**At1g31760 – SWIB/MDM2 domain superfamily protein, Arabidopsis thaliana**

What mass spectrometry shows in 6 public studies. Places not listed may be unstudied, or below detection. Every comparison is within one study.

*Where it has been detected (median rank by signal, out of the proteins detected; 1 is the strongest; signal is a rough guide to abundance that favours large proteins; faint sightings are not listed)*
- cell suspension culture; rank 1800 of 4800 (1 study)
- cultured cells; rank 1900 of 3500 (3 studies, 570 to 2700)
- dry seed; rank 1800 of 2800 (1 study)

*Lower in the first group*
- Arabidopsis thaliana suspension cell cultures | phosphate vs phosphate-starved | 1.8x (n=4)
- whole seedlings of Arabidopsis thaliana Col-0 grown 3 days in the dark | 72 h white light vs 0 h (etiolated) | 1.6x (n=3)